## Nitrososphaera viennensis NVIE_028870, 3-demethylubiquinone-9 3-methyltransferase

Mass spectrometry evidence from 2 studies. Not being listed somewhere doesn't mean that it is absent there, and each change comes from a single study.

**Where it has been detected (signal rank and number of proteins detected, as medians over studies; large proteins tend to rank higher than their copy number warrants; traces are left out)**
- cultured cells [no. 400 of 1100 (2 studies, 88 to 710)]

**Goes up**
- Nitrososphaera viennensis strain EN76 cultures | 0.1 mM vs 2 mM inorganic carbon, with catalase | 2.9-fold (n=9)
- Nitrososphaera viennensis strain EN76 cultures | 0 mM vs 0.25 mM inorganic carbon, with pyruvate | 5.5-fold (n=5)
- Nitrososphaera viennensis strain EN76 cultures | 0.1 mM vs 0.25 mM inorganic carbon, with pyruvate | 1.6-fold (n=5)